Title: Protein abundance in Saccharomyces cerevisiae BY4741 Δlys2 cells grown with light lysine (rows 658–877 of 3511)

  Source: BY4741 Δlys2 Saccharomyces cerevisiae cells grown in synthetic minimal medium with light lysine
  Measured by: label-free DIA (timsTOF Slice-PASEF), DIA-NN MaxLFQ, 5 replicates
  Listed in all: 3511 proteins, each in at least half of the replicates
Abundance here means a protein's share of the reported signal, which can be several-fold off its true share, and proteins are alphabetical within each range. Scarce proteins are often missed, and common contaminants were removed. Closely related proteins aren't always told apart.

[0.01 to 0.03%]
AAP1 [P37898]; ABF2 [Q02486]; ACO2 [P39533]; ACP1 [P32463]; ADE4 [P04046]; AHA1 [Q12449]; AIM17 [P23180]; AIM7 [Q12156].
AIM9 [P40053]; AIP1 [P46680]; ALD2 [P47771]; ALD5 [P40047]; ALO1 [P54783]; APD1 [P38281]; APP1 [P53933]; ARA1 [P38115].
ARC40 [P38328]; ARP8 [Q12386]; ATP19 [P81451]; BAT2 [P47176]; BBC1 [P47068]; BCY1 [P07278]; BDH1 [P39714]; BLM10 [P43583].
BMH2 [P34730]; BNA6 [P43619]; BNA7 [Q04066]; CAR1 [P00812]; CBC2 [Q08920]; CBF1 [P17106]; CCT5 [P40413]; CCT6 [P39079].
CDC12 [P32468]; CDC25 [P04821]; CDC28 [P00546]; CDC42 [P19073]; CHO1 [P08456]; CIR1 [P42940]; CKI1 [P20485]; CLC1 [P17891].
COX2 [P00410]; COX5B [P00425]; CPA1 [P07258]; CUB1 [Q08977]; CUE1 [P38428]; CUE5 [Q08412]; DCS2 [Q12123]; DIC1 [Q06143].
DLD1 [P32891]; DNM1 [P54861]; DOG2 [P38773]; DSK2 [P48510]; DST1 [P07273]; ECM14 [P38836]; EHT1 [P38295]; EIS1 [Q05050].
ELO3 [P40319]; EMC1 [P25574]; EMI2 [Q04409]; END3 [P39013]; ENT2 [Q05785]; ERB1 [Q04660]; ERG26 [P53199]; ERG27 [Q12452].
ERP1 [Q05359]; EXG1 [P23776]; FAA4 [P47912]; FMP52 [P40008]; FSH1 [P38777]; GAD1 [Q04792]; GCS1 [P35197]; GGA2 [P38817].
GLC7 [P32598]; GLO2 [Q05584]; GLR1 [P41921]; GNA1 [P43577]; GPX2 [P38143]; GRH1 [Q04410]; GSF2 [Q04697]; GTT1 [P40582].
HEK2 [P38199]; HEM15 [P16622]; HMO1 [Q03973]; HOG1 [P32485]; HSP42 [Q12329]; IDI1 [P15496]; ILV6 [P25605]; KRE2 [P27809].
KRI1 [P42846]; LAP2 [Q10740]; LAT1 [P12695]; LHP1 [P33399]; LSC2 [P53312]; LSM5 [P40089]; LSM6 [Q06406]; LTP1 [P40347].
LYS20 [P48570]; MCM2 [P29469]; MCM4 [P30665]; MDM38 [Q08179]; MET10 [P39692]; MET7 [Q08645]; MIC60 [P36112]; MIS1 [P09440].
MMS2 [P53152]; MRI1 [Q06489]; MTC1 [P47018]; NAB3 [P38996]; NAS6 [P50086]; NCL1 [P38205]; NEW1 [Q08972]; NIT3 [P49954].
NMD3 [P38861]; NRD1 [P53617]; NSP1 [P14907]; NUP2 [P32499]; NVJ2 [Q06833]; PAH1 [P32567]; PAN5 [P38787]; PCM1 [P38628].
PDC6 [P26263]; PDR5 [P33302]; PDX1 [P16451]; PGA3 [Q12746]; PMT2 [P31382]; POB3 [Q04636]; PPX1 [P38698]; PRE1 [P22141].
PRE2 [P30656]; PRE3 [P38624]; PRE7 [P23724]; PRP43 [P53131]; PSE1 [P32337]; PSP2 [P50109]; PTC2 [P39966]; QRI1 [P43123].
REE1 [P40893]; RET3 [P53600]; RFA3 [P26755]; RFS1 [P38234]; RIB4 [P50861]; RLI1 [Q03195]; RPA135 [P22138]; RPA190 [P10964].
RPA49 [Q01080]; RPB7 [P34087]; RPC40 [P07703]; RPE1 [P46969]; RPN11 [P43588]; RPN12 [P32496]; RPN3 [P40016]; RPN5 [Q12250].
RPN7 [Q06103]; RPN8 [Q08723]; RPO21 [P04050]; RPT1 [P33299]; SEC7 [P11075]; SFA1 [P32771]; SFM1 [Q12314]; SHB17 [P36136].
SHS1 [Q07657]; SIT4 [P20604]; SLA1 [P32790]; SLA2 [P33338]; SLC1 [P33333]; SMD2 [Q06217]; SNF7 [P39929]; SOK2 [P53438].
SOL4 [P53315]; SPC110 [P32380]; SPC2 [Q04969]; SRM1 [P21827]; SRP54 [P20424]; SRY1 [P36007]; SSE2 [P32590]; STE23 [Q06010].
TCB1 [Q12466]; TCP1 [P12612]; THO1 [P40040]; TIF11 [P38912]; TIF6 [Q12522]; TIM13 [P53299]; TIM50 [Q02776]; TMA7 [Q3E764].
TPD3 [P31383]; TPM2 [P40414]; TRM1 [P15565]; TRP3 [P00937]; UBC13 [P52490]; UGA2 [P38067]; URA1 [P28272]; URA4 [P20051].
URE2 [P23202]; VMA6 [P32366]; VPS1 [P21576]; VTC2 [P43585]; WBP1 [P33767]; YBL036C [P38197]; YBR053C [P38235]; YBR056W [P38081].
YBR085C-A [O43137]; YBR096W [P38256]; YBR287W [P38355]; YCR051W [P25631]; YDR391C [Q04170]; YGR054W [P53235]; YHI9 [P38765]; YJU3 [P28321].
YKL033W-A [Q86ZR7]; YKR018C [P36114]; YML131W [Q03102]; YMR027W [Q04371]; YMR090W [Q04304]; YMR178W [Q03219]; YMR196W [Q04336]; YPD1 [Q07688].
YPL247C [Q12523]; YPR063C [Q12160]; YPS1 [P32329]; YPT6 [Q99260].